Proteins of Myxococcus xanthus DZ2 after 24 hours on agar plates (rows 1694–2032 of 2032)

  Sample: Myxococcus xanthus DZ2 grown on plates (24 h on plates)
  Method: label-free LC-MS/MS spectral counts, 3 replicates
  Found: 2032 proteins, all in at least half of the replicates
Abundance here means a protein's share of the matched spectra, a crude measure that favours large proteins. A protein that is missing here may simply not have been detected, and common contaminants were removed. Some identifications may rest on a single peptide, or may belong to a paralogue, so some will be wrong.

| rank | gene or accession | description | share (ppm) | found in |
| --- | --- | --- | --- | --- |
| 1694 | WP_011556577.1 | hypothetical protein | 79 | 3/3 |
| 1695 | WP_011554341.1 | hypothetical protein | 79 | 3/3 |
| 1696 | WP_011555047.1 | thymidine kinase | 79 | 3/3 |
| 1697 | WP_011556172.1 | hypothetical protein | 79 | 3/3 |
| 1698 | WP_020479026.1 | PBS lyase | 79 | 3/3 |
| 1699 | WP_011555097.1 | two-component sensor histidine kinase | 78 | 3/3 |
| 1700 | folD1 | Bifunctional protein FolD 1 | 78 | 3/3 |
| 1701 | WP_011553656.1 | peptidase M19 | 78 | 3/3 |
| 1702 | WP_011555853.1 | homoserine O-acetyltransferase | 78 | 3/3 |
| 1703 | WP_011555067.1 | hypothetical protein | 78 | 2/3 |
| 1704 | WP_020478689.1 | hypothetical protein | 78 | 2/3 |
| 1705 | WP_011553821.1 | RNA 3'-terminal-phosphate cyclase | 78 | 2/3 |
| 1706 | WP_011555316.1 | helicase | 78 | 2/3 |
| 1707 | WP_011555726.1 | pilus assembly protein PilN | 64 | 2/3 |
| 1708 | WP_011552586.1 | general secretion pathway protein GspC | 64 | 2/3 |
| 1709 | WP_011552488.1 | hypothetical protein | 64 | 2/3 |
| 1710 | WP_011554279.1 | serpin | 64 | 2/3 |
| 1711 | WP_011550259.1 | acetyltransferase | 64 | 2/3 |
| 1712 | WP_011555449.1 | hypothetical protein | 64 | 2/3 |
| 1713 | WP_011553108.1 | hypothetical protein | 64 | 2/3 |
| 1714 | WP_020477643.1 | serine/threonine protein kinase | 64 | 2/3 |
| 1715 | clpX | ATP-dependent Clp protease ATP-binding subunit ClpX | 64 | 2/3 |
| 1716 | WP_011553665.1 | 2,3-dihydro-2,3-dihydroxybenzoate dehydrogenase | 64 | 2/3 |
| 1717 | WP_011553116.1 | alpha-L-glutamate ligase | 64 | 2/3 |
| 1718 | WP_011551198.1 | sigma-54-dependent Fis family transcriptional regulator | 64 | 2/3 |
| 1719 | WP_011552017.1 | hypothetical protein | 64 | 3/3 |
| 1720 | WP_011552720.1 | hypothetical protein | 64 | 3/3 |
| 1721 | AAD47812.1 | putative histidine protein kinase | 64 | 3/3 |
| 1722 | WP_011552441.1 | hypothetical protein | 64 | 3/3 |
| 1723 | WP_011556548.1 | hypothetical protein | 64 | 3/3 |
| 1724 | WP_011554934.1 | hypothetical protein | 64 | 3/3 |
| 1725 | WP_011556904.1 | acetyltransferase | 64 | 3/3 |
| 1726 | dnaJ | Chaperone protein DnaJ | 64 | 3/3 |
| 1727 | WP_011557411.1 | membrane protein | 64 | 3/3 |
| 1728 | WP_011551524.1 | aspartate aminotransferase | 64 | 3/3 |
| 1729 | WP_011556944.1 | molecular chaperone DnaK | 64 | 3/3 |
| 1730 | WP_011556550.1 | peroxiredoxin | 64 | 3/3 |
| 1731 | WP_011552327.1 | glycine/betaine ABC transporter | 64 | 3/3 |
| 1732 | engB | Probable GTP-binding protein EngB | 64 | 3/3 |
| 1733 | WP_011557127.1 | serine/threonine protein kinase | 64 | 3/3 |
| 1734 | WP_011553012.1 | GTP cyclohydrolase I FolE | 64 | 3/3 |
| 1735 | WP_011551819.1 | DNA-directed RNA polymerase sigma-70 factor | 64 | 3/3 |
| 1736 | WP_011556719.1 | hypothetical protein | 64 | 3/3 |
| 1737 | WP_011552536.1 | FHA domain-containing protein | 64 | 3/3 |
| 1738 | WP_011557066.1 | RND transporter | 64 | 3/3 |
| 1739 | WP_011552679.1 | excinuclease ABC subunit A | 64 | 3/3 |
| 1740 | WP_011552956.1 |  | 64 | 3/3 |
| 1741 | WP_011556791.1 | histidine kinase | 64 | 3/3 |
| 1742 | WP_011555299.1 | hypothetical protein | 64 | 3/3 |
| 1743 | WP_011554047.1 | acetyl-CoA carboxylase carboxyltransferase subunit alpha | 64 | 3/3 |
| 1744 | WP_011555732.1 | ABC transporter | 64 | 3/3 |
| 1745 | WP_011555593.1 | hypothetical protein | 64 | 3/3 |
| 1746 | WP_011551737.1 | hypothetical protein | 64 | 3/3 |
| 1747 | WP_011550377.1 | hypothetical protein | 64 | 3/3 |
| 1748 | WP_043613399.1 | hypothetical protein | 64 | 3/3 |
| 1749 | WP_011554772.1 | two-component system response regulator | 64 | 3/3 |
| 1750 | WP_043612713.1 | ribonuclease III | 64 | 3/3 |
| 1751 | WP_011555304.1 | iron donor protein CyaY | 64 | 3/3 |
| 1752 | WP_043611763.1 | translation factor Sua5 | 64 | 3/3 |
| 1753 | WP_026114272.1 | ATP-binding protein | 64 | 3/3 |
| 1754 | WP_011555440.1 | DNA helicase | 64 | 3/3 |
| 1755 | WP_020478217.1 | hypothetical protein | 64 | 3/3 |
| 1756 | WP_011554659.1 | general secretion pathway protein GspE | 64 | 3/3 |
| 1757 | WP_026113875.1 | triacylglycerol lipase | 64 | 3/3 |
| 1758 | WP_011552498.1 | hypothetical protein | 64 | 3/3 |
| 1759 | WP_011550891.1 | hypothetical protein | 64 | 3/3 |
| 1760 | WP_011555690.1 | hypothetical protein | 64 | 3/3 |
| 1761 | WP_011551126.1 | hypothetical protein | 64 | 3/3 |
| 1762 | WP_011554461.1 | diguanylate cyclase response regulator | 64 | 3/3 |
| 1763 | WP_011554342.1 | hypothetical protein | 64 | 3/3 |
| 1764 | WP_011554178.1 | hemolysin D | 64 | 2/3 |
| 1765 | WP_011552454.1 | acyl-CoA dehydrogenase | 64 | 2/3 |
| 1766 | WP_011553982.1 | alpha/beta hydrolase | 64 | 2/3 |
| 1767 | WP_026114190.1 | SAM-dependent methyltransferase | 64 | 2/3 |
| 1768 | WP_020478734.1 | hypothetical protein | 63 | 2/3 |
| 1769 | WP_011553593.1 | hypothetical protein | 63 | 3/3 |
| 1770 | WP_011553795.1 | cyclic nucleotide-binding protein | 63 | 3/3 |
| 1771 | WP_011552352.1 | hypothetical protein | 63 | 3/3 |
| 1772 | WP_011552668.1 | hypothetical protein | 63 | 3/3 |
| 1773 | WP_011552377.1 | lipoprotein | 63 | 3/3 |
| 1774 | WP_011556876.1 | histidine kinase | 63 | 3/3 |
| 1775 | WP_011553994.1 | hypothetical protein | 63 | 3/3 |
| 1776 | clpS | ATP-dependent Clp protease adapter protein ClpS | 63 | 3/3 |
| 1777 | WP_011554792.1 | hypothetical protein | 63 | 3/3 |
| 1778 | WP_011552868.1 | DNA polymerase III subunit delta | 63 | 3/3 |
| 1779 | WP_011554593.1 | non-ribosomal peptide synthetase | 63 | 3/3 |
| 1780 | WP_011556923.1 | hypothetical protein | 63 | 3/3 |
| 1781 | WP_011550718.1 | serine protease | 63 | 3/3 |
| 1782 | WP_011551274.1 | ABC transporter ATP-binding protein | 63 | 3/3 |
| 1783 | WP_011550878.1 | hypothetical protein | 63 | 3/3 |
| 1784 | WP_020477654.1 | chemotaxis protein W | 63 | 3/3 |
| 1785 | WP_011550666.1 | hypothetical protein | 63 | 3/3 |
| 1786 | WP_011550978.1 | hypothetical protein | 63 | 3/3 |
| 1787 | WP_011553022.1 | MarR family transcriptional regulator | 63 | 3/3 |
| 1788 | WP_011555781.1 | hypothetical protein | 63 | 3/3 |
| 1789 | WP_011553134.1 | social gliding motility protein Tgl | 63 | 3/3 |
| 1790 | WP_011555527.1 | type IV secretion protein Rhs | 63 | 3/3 |
| 1791 | WP_011553265.1 | prephenate dehydratase | 63 | 3/3 |
| 1792 | WP_011553268.1 | ubiquinol-cytochrome c reductase | 63 | 3/3 |
| 1793 | WP_011555332.1 | glycosyl transferase family 2 | 63 | 3/3 |
| 1794 | WP_026114002.1 | RNA-binding protein | 63 | 3/3 |
| 1795 | murC | UDP-N-acetylmuramate--L-alanine ligase | 63 | 3/3 |
| 1796 | WP_011550752.1 | hypothetical protein | 63 | 3/3 |
| 1797 | WP_011552902.1 | dehydrogenase | 63 | 3/3 |
| 1798 | WP_011555164.1 | membrane protein | 63 | 3/3 |
| 1799 | WP_026114149.1 | putative Fe-S cluster assembly protein SufT | 63 | 3/3 |
| 1800 | WP_011550482.1 | metallophosphatase | 63 | 3/3 |
| 1801 | WP_026114227.1 | histidine kinase | 63 | 3/3 |
| 1802 | WP_011553957.1 | biosynthesis cluster domain-containing protein | 63 | 3/3 |
| 1803 | WP_011554038.1 | GGDEF domain-containing protein | 63 | 3/3 |
| 1804 | WP_043613122.1 | prolyl aminopeptidase | 63 | 3/3 |
| 1805 | WP_011554897.1 | cytochrome P450 | 63 | 3/3 |
| 1806 | WP_011554554.1 | TonB-dependent receptor | 63 | 3/3 |
| 1807 | WP_020480693.1 | hypothetical protein | 63 | 3/3 |
| 1808 | WP_011554611.1 | glycosyl transferase | 63 | 3/3 |
| 1809 | WP_020477597.1 | Undecaprenyl-phosphate N-acetylglucosaminyl 1-phosphate transferase | 63 | 3/3 |
| 1810 | WP_011551379.1 | ABC transporter substrate-binding protein | 63 | 3/3 |
| 1811 | WP_011552673.1 | quinolinate synthetase | 63 | 3/3 |
| 1812 | WP_020478719.1 | hypothetical protein | 63 | 3/3 |
| 1813 | WP_020478504.1 | hypothetical protein | 63 | 3/3 |
| 1814 | WP_011556823.1 | amidinotransferase | 63 | 3/3 |
| 1815 | WP_020477969.1 | late embryogenesis abundant protein | 63 | 3/3 |
| 1816 | WP_020477617.1 | diguanylate phosphodiesterase | 63 | 3/3 |
| 1817 | WP_011551365.1 | NUDIX hydrolase | 63 | 3/3 |
| 1818 | WP_011552752.1 | two-component system response regulator | 63 | 3/3 |
| 1819 | WP_011556006.1 | extradiol dioxygenase | 63 | 3/3 |
| 1820 | WP_011552040.1 | NAD-dependent epimerase | 63 | 3/3 |
| 1821 | smc | Chromosome partition protein Smc | 63 | 2/3 |
| 1822 | WP_011551390.1 | guanylate cyclase | 63 | 2/3 |
| 1823 | WP_011551221.1 | UDP-N-acetyl glucosamine 2-epimerase | 63 | 2/3 |
| 1824 | WP_026114263.1 | oxidoreductase | 62 | 2/3 |
| 1825 | WP_011553955.1 | 3-hydroxy-3-methylglutaryl-ACP synthase | 62 | 2/3 |
| 1826 | rsmG | Ribosomal RNA small subunit methyltransferase G | 62 | 2/3 |
| 1827 | WP_020477949.1 | mannose-6-phosphate isomerase | 62 | 2/3 |
| 1828 | WP_020477880.1 | serine/threonine protein kinase | 62 | 2/3 |
| 1829 | WP_011552531.1 | hypothetical protein | 62 | 2/3 |
| 1830 | WP_011554565.1 | hypothetical protein | 62 | 2/3 |
| 1831 | WP_011551295.1 | phospholipase | 62 | 2/3 |
| 1832 | WP_011557069.1 | hypothetical protein | 62 | 2/3 |
| 1833 | WP_011555060.1 | gamma-glutamyl-gamma-aminobutyrate hydrolase | 62 | 2/3 |
| 1834 | WP_011552410.1 | sulfite reductase subunit alpha | 62 | 2/3 |
| 1835 | WP_011552023.1 | hypothetical protein | 62 | 2/3 |
| 1836 | WP_020477838.1 | hypothetical protein | 62 | 2/3 |
| 1837 | WP_011551707.1 | acyltransferase | 48 | 2/3 |
| 1838 | WP_011556584.1 | trans-aconitate 2-methyltransferase | 48 | 2/3 |
| 1839 | WP_011550179.1 | hypothetical protein | 48 | 2/3 |
| 1840 | WP_020478107.1 | hypothetical protein | 48 | 2/3 |
| 1841 | WP_026113788.1 | hypothetical protein | 48 | 2/3 |
| 1842 | infA | Translation initiation factor IF-1 | 48 | 2/3 |
| 1843 | WP_011556642.1 | helicase | 48 | 2/3 |
| 1844 | WP_011555547.1 | crotonase | 48 | 2/3 |
| 1845 | WP_011556884.1 | chemotaxis protein CheW | 48 | 2/3 |
| 1846 | WP_011555704.1 | flagellar motor protein MotA | 48 | 2/3 |
| 1847 | WP_011552589.1 | pmbA/tldD protein | 48 | 2/3 |
| 1848 | WP_011554617.1 | ABC transporter ATP-binding protein | 48 | 2/3 |
| 1849 | WP_011555640.1 | mechanosensitive ion channel protein MscS | 48 | 2/3 |
| 1850 | WP_011551034.1 | hypothetical protein | 48 | 2/3 |
| 1851 | WP_011551803.1 | hypothetical protein | 48 | 2/3 |
| 1852 | WP_011555804.1 | Fis family transcriptional regulator | 48 | 2/3 |
| 1853 | WP_011551127.1 | hypothetical protein | 48 | 2/3 |
| 1854 | trpD | Anthranilate phosphoribosyltransferase | 48 | 2/3 |
| 1855 | WP_011553325.1 | hypothetical protein | 48 | 2/3 |
| 1856 | WP_011551452.1 | hypothetical protein | 48 | 2/3 |
| 1857 | WP_011550423.1 | mercuric reductase, partial | 48 | 2/3 |
| 1858 | WP_011552647.1 | peptidase M61 | 48 | 2/3 |
| 1859 | WP_011554885.1 | hypothetical protein | 48 | 2/3 |
| 1860 | WP_011552286.1 | nitrite reductase | 48 | 2/3 |
| 1861 | WP_011552905.1 | aldehyde dehydrogenase | 48 | 2/3 |
| 1862 | WP_011556501.1 | cyclase | 48 | 2/3 |
| 1863 | WP_011551725.1 | TldD/PmbA family protein | 48 | 2/3 |
| 1864 | WP_011555919.1 | peptidase S8 | 48 | 2/3 |
| 1865 | WP_043613135.1 | histidine phosphatase | 48 | 2/3 |
| 1866 | WP_043611765.1 | malto-oligosyltrehalose synthase | 48 | 2/3 |
| 1867 | WP_026113986.1 | acetyl CoA synthetase subunit alpha | 48 | 2/3 |
| 1868 | WP_020477874.1 | hypothetical protein | 48 | 2/3 |
| 1869 | WP_020478940.1 | hypothetical protein | 48 | 2/3 |
| 1870 | WP_011556946.1 | PAS domain-containing sensor histidine kinase | 48 | 2/3 |
| 1871 | WP_011557353.1 | colanic acid biosynthesis glycosyltransferase WcaL | 48 | 2/3 |
| 1872 | WP_011555551.1 | cell division protein FtsZ | 48 | 2/3 |
| 1873 | WP_011556785.1 | gliding motility protein | 48 | 2/3 |
| 1874 | WP_011556757.1 | hypothetical protein | 48 | 2/3 |
| 1875 | WP_011550756.1 | aldehyde dehydrogenase | 48 | 2/3 |
| 1876 | WP_011554638.1 | exodeoxyribonuclease VII small subunit | 48 | 2/3 |
| 1877 | WP_011555836.1 | 2-hydroxychromene-2-carboxylate isomerase | 48 | 2/3 |
| 1878 | pkn6 | Serine/threonine-protein kinase pkn6 | 48 | 2/3 |
| 1879 | WP_011551207.1 | transcriptional regulator | 48 | 2/3 |
| 1880 | WP_011551429.1 | hypothetical protein | 48 | 2/3 |
| 1881 | WP_011552697.1 | CarD family transcriptional regulator | 48 | 2/3 |
| 1882 | WP_026114189.1 | caib/baif family protein | 48 | 2/3 |
| 1883 | WP_011556217.1 | hypothetical protein | 48 | 2/3 |
| 1884 | WP_026129742.1 | hypothetical protein | 48 | 2/3 |
| 1885 | WP_011554642.1 | secretion system protein F | 48 | 2/3 |
| 1886 | WP_011551714.1 | peptide synthetase | 48 | 2/3 |
| 1887 | WP_043612864.1 | histidine kinase | 48 | 2/3 |
| 1888 | WP_011554674.1 | transcriptional regulator | 48 | 2/3 |
| 1889 | WP_020478451.1 | molecular chaperone DnaK | 47 | 3/3 |
| 1890 | fmt | Methionyl-tRNA formyltransferase | 47 | 3/3 |
| 1891 | WP_020478610.1 | DNA mismatch repair protein MutS | 47 | 3/3 |
| 1892 | WP_011557359.1 | WecB/TagA/CpsF family glycosyl transferase | 47 | 3/3 |
| 1893 | WP_020478585.1 | lipoate regulatory protein YbeD | 47 | 3/3 |
| 1894 | WP_020478518.1 | two-component sensor histidine kinase | 47 | 3/3 |
| 1895 | WP_011551540.1 | hypothetical protein | 47 | 3/3 |
| 1896 | WP_020478469.1 | hypothetical protein | 47 | 3/3 |
| 1897 | WP_020477898.1 | hypothetical protein | 47 | 3/3 |
| 1898 | WP_020478239.1 | hypothetical protein | 47 | 3/3 |
| 1899 | WP_020477811.1 | hypothetical protein | 47 | 3/3 |
| 1900 | WP_011551760.1 | carboxylesterase | 47 | 3/3 |
| 1901 | WP_011551758.1 | hypothetical protein | 47 | 3/3 |
| 1902 | WP_020478237.1 | sigma-54-dependent Fis family transcriptional regulator | 47 | 3/3 |
| 1903 | MXAN_1438 | CinA-like protein | 47 | 3/3 |
| 1904 | gatB | Aspartyl/glutamyl-tRNA(Asn/Gln) amidotransferase subunit B | 47 | 3/3 |
| 1905 | WP_020477757.1 | hypothetical protein | 47 | 3/3 |
| 1906 | WP_020478111.1 | tRNA pseudouridine synthase D | 47 | 3/3 |
| 1907 | WP_011557374.1 | transcriptional regulator | 47 | 3/3 |
| 1908 | WP_011550948.1 | hypothetical protein | 47 | 3/3 |
| 1909 | WP_011551510.1 | molecular chaperone HtpG | 47 | 3/3 |
| 1910 | WP_011551362.1 | hypothetical protein | 47 | 3/3 |
| 1911 | WP_002639669.1 | integration host factor subunit alpha | 47 | 3/3 |
| 1912 | WP_043612900.1 | bacillithiol biosynthesis cysteine-adding enzyme BshC | 47 | 3/3 |
| 1913 | WP_043612876.1 | peptide chain release factor 2 | 47 | 3/3 |
| 1914 | WP_011550219.1 | thioesterase, partial | 47 | 3/3 |
| 1915 | WP_011550242.1 | histidine kinase | 47 | 3/3 |
| 1916 | WP_043611836.1 | hypothetical protein | 47 | 3/3 |
| 1917 | WP_026114288.1 | hypothetical protein | 47 | 3/3 |
| 1918 | WP_011550262.1 | hypothetical protein | 47 | 3/3 |
| 1919 | WP_011550390.1 | histidine kinase | 47 | 3/3 |
| 1920 | WP_011550602.1 | foldase | 47 | 3/3 |
| 1921 | WP_011550608.1 | hypothetical protein | 47 | 3/3 |
| 1922 | WP_011550612.1 | NADH pyrophosphatase | 47 | 3/3 |
| 1923 | WP_011550765.1 | hypothetical protein | 47 | 3/3 |
| 1924 | WP_011550836.1 | hypothetical protein | 47 | 3/3 |
| 1925 | WP_026113915.1 | hypothetical protein | 47 | 3/3 |
| 1926 | WP_011550839.1 | hypothetical protein | 47 | 3/3 |
| 1927 | WP_011550887.1 | thioesterase | 47 | 3/3 |
| 1928 | WP_026113902.1 | chromosome partitioning protein | 47 | 3/3 |
| 1929 | panB | 3-methyl-2-oxobutanoate hydroxymethyltransferase | 47 | 3/3 |
| 1930 | WP_011550952.1 | M6 family metalloprotease domain-containing protein | 47 | 3/3 |
| 1931 | ydiU | Protein nucleotidyltransferase YdiU | 47 | 3/3 |
| 1932 | WP_011551040.1 | 3-hydroxyanthranilate 3,4-dioxygenase | 47 | 3/3 |
| 1933 | WP_020478884.1 | hypothetical protein | 47 | 3/3 |
| 1934 | WP_011552135.1 | tRNA N6-adenosine(37)-threonylcarbamoyltransferase complex transferase subunit TsaD | 47 | 3/3 |
| 1935 | WP_011552258.1 | coenzyme F420-dependent NADP oxidoreductase | 47 | 3/3 |
| 1936 | WP_011557260.1 | peptide deformylase | 47 | 3/3 |
| 1937 | WP_011555892.1 | ATP--cob(I)alamin adenosyltransferase | 47 | 3/3 |
| 1938 | WP_011553045.1 |  | 47 | 3/3 |
| 1939 | WP_011553061.1 | hypothetical protein | 47 | 3/3 |
| 1940 | WP_011555745.1 | hypothetical protein | 47 | 3/3 |
| 1941 | WP_011553184.1 | hypothetical protein | 47 | 3/3 |
| 1942 | WP_011555722.1 | hypothetical protein | 47 | 3/3 |
| 1943 | WP_011553212.1 | cell envelope biogenesis protein OmpA | 47 | 3/3 |
| 1944 | WP_011555529.1 | nicotinate phosphoribosyltransferase | 47 | 3/3 |
| 1945 | WP_011553429.1 | thioesterase | 47 | 3/3 |
| 1946 | WP_011553436.1 | 6-O-methylguanine DNA methyltransferase | 47 | 3/3 |
| 1947 | WP_011553466.1 |  | 47 | 3/3 |
| 1948 | WP_011555222.1 | hypothetical protein | 47 | 3/3 |
| 1949 | WP_011553488.1 | sulfatase | 47 | 3/3 |
| 1950 | WP_011553555.1 | ubiquinone biosynthesis protein UbiE | 47 | 3/3 |
| 1951 | WP_011553771.1 | hypothetical protein | 47 | 3/3 |
| 1952 | miaB | tRNA-2-methylthio-N(6)-dimethylallyladenosine synthase | 47 | 3/3 |
| 1953 | argB | Acetylglutamate kinase | 47 | 3/3 |
| 1954 | WP_011553814.1 | hypothetical protein | 47 | 3/3 |
| 1955 | WP_011554052.1 | dCMP deaminase | 47 | 3/3 |
| 1956 | WP_011555005.1 | MarR family transcriptional regulator | 47 | 3/3 |
| 1957 | WP_011554081.1 | multidrug ABC transporter ATP-binding protein | 47 | 3/3 |
| 1958 | WP_011554272.1 | hypothetical protein | 47 | 3/3 |
| 1959 | WP_011554859.1 | aspartate kinase | 47 | 3/3 |
| 1960 | WP_011554552.1 | serine/threonine protein kinase | 47 | 3/3 |
| 1961 | WP_011554767.1 | histidine phosphatase | 47 | 3/3 |
| 1962 | WP_011554596.1 | non-ribosomal peptide synthetase | 47 | 3/3 |
| 1963 | fabZ | 3-hydroxyacyl-[acyl-carrier-protein] dehydratase FabZ | 47 | 3/3 |
| 1964 | WP_011554666.1 | two-component system response regulator | 47 | 3/3 |
| 1965 | WP_011555883.1 | DNA-formamidopyrimidine glycosylase | 47 | 3/3 |
| 1966 | WP_011555894.1 | diacylglycerol kinase | 47 | 3/3 |
| 1967 | WP_011557257.1 | hypothetical protein | 47 | 3/3 |
| 1968 | WP_011552952.1 | molybdenum metabolism regulator | 47 | 3/3 |
| 1969 | smpB | SsrA-binding protein | 47 | 3/3 |
| 1970 | WP_011552171.1 | hypothetical protein | 47 | 3/3 |
| 1971 | WP_011552238.1 | hypothetical protein | 47 | 3/3 |
| 1972 | WP_011554610.1 | hypothetical protein | 47 | 3/3 |
| 1973 | WP_011552392.1 | histidine kinase | 47 | 3/3 |
| 1974 | WP_011556838.1 | Rrf2 family transcriptional regulator | 47 | 3/3 |
| 1975 | WP_011552411.1 | sulfate adenylyltransferase | 47 | 3/3 |
| 1976 | WP_011556794.1 | NAD(P)-dependent oxidoreductase | 47 | 3/3 |
| 1977 | WP_011556779.1 | hypothetical protein | 47 | 3/3 |
| 1978 | WP_011552462.1 | hypothetical protein | 47 | 3/3 |
| 1979 | WP_011552482.1 | ABC transporter | 47 | 3/3 |
| 1980 | WP_011556676.1 | hypothetical protein | 47 | 3/3 |
| 1981 | WP_011556575.1 | hypothetical protein | 47 | 3/3 |
| 1982 | WP_011556551.1 | hypothetical protein | 47 | 3/3 |
| 1983 | WP_011556544.1 | hypothetical protein | 47 | 3/3 |
| 1984 | WP_011552631.1 | hypothetical protein | 47 | 3/3 |
| 1985 | WP_011552658.1 | molybdopterin biosynthesis protein MoeB | 47 | 3/3 |
| 1986 | WP_011556350.1 | hypothetical protein | 47 | 3/3 |
| 1987 | WP_011556264.1 | hypothetical protein | 47 | 3/3 |
| 1988 | WP_011552687.1 | ATP-dependent DNA helicase UvrD | 47 | 3/3 |
| 1989 | WP_011556234.1 | hypothetical protein | 47 | 3/3 |
| 1990 | WP_011552707.1 | hypothetical protein | 47 | 3/3 |
| 1991 | WP_011556130.1 | L-serine ammonia-lyase | 47 | 3/3 |
| 1992 | WP_011556117.1 | ECF subfamily RNA polymerase sigma factor | 47 | 3/3 |
| 1993 | WP_011556103.1 | glucose-1-dehydrogenase | 47 | 3/3 |
| 1994 | WP_011552789.1 | hypothetical protein | 47 | 3/3 |
| 1995 | WP_011552872.1 | PBS lyase | 47 | 3/3 |
| 1996 | WP_011550197.1 | hypothetical protein | 47 | 3/3 |
| 1997 | WP_011550918.1 | hypothetical protein | 47 | 2/3 |
| 1998 | lpxD | UDP-3-O-acylglucosamine N-acyltransferase | 47 | 2/3 |
| 1999 | WP_011554184.1 | hypothetical protein | 47 | 2/3 |
| 2000 | WP_020478856.1 | SAM-dependent methyltransferase | 47 | 2/3 |
| 2001 | AAV40994.1 |  | 47 | 2/3 |
| 2002 | WP_011553013.1 | FAD-linked oxidase | 47 | 2/3 |
| 2003 | WP_011555991.1 | cobalamin-binding protein | 47 | 2/3 |
| 2004 | WP_011552174.1 | cell envelope biogenesis protein OmpA | 47 | 2/3 |
| 2005 | WP_026113913.1 | exopolyphosphatase | 47 | 2/3 |
| 2006 | WP_011555728.1 | acetoacetate metabolism regulatory protein AtoC | 47 | 2/3 |
| 2007 | WP_011553077.1 | dephospho-CoA kinase | 47 | 2/3 |
| 2008 | WP_011555134.1 | deoxyguanosinetriphosphate triphosphohydrolase | 47 | 2/3 |
| 2009 | WP_011554354.1 | dihydropteroate synthase | 47 | 2/3 |
| 2010 | WP_011554164.1 | acetyltransferase | 47 | 2/3 |
| 2011 | WP_011554219.1 | hypothetical protein | 47 | 2/3 |
| 2012 | WP_011555378.1 | hypothetical protein | 47 | 2/3 |
| 2013 | WP_011554817.1 | hypothetical protein | 47 | 2/3 |
| 2014 | WP_011552656.1 | protein kinase | 47 | 2/3 |
| 2015 | WP_011556496.1 | histidine triad nucleotide-binding protein | 47 | 2/3 |
| 2016 | WP_011556617.1 | chemotaxis protein CheA | 47 | 2/3 |
| 2017 | WP_020478547.1 | inositol monophosphatase | 47 | 2/3 |
| 2018 | WP_011553258.1 | hypothetical protein | 47 | 2/3 |
| 2019 | WP_043612936.1 | hypothetical protein | 47 | 2/3 |
| 2020 | WP_011551910.1 | hypothetical protein | 47 | 2/3 |
| 2021 | WP_011550928.1 | peptidase M10 | 47 | 2/3 |
| 2022 | WP_011550757.1 | aldehyde dehydrogenase | 47 | 2/3 |
| 2023 | WP_011552610.1 | hypothetical protein | 47 | 2/3 |
| 2024 | WP_020478365.1 | DUSAM domain-containing protein | 47 | 2/3 |
| 2025 | WP_020477730.1 | cytochrome c | 47 | 2/3 |
| 2026 | WP_011555116.1 | chemotaxis response regulator protein-glutamate methylesterase | 47 | 2/3 |
| 2027 | WP_011554228.1 | imidazoleglycerol-phosphate dehydratase | 47 | 2/3 |
| 2028 | WP_011552870.1 | hypothetical protein | 47 | 2/3 |
| 2029 | WP_011552717.1 | penicillin-binding protein 2 | 47 | 2/3 |
| 2030 | WP_011552095.1 | non-canonical purine NTP pyrophosphatase | 47 | 2/3 |
| 2031 | WP_011551531.1 | methyl-accepting chemotaxis protein | 47 | 2/3 |
| 2032 | WP_020478928.1 | TetR family transcriptional regulator | 47 | 2/3 |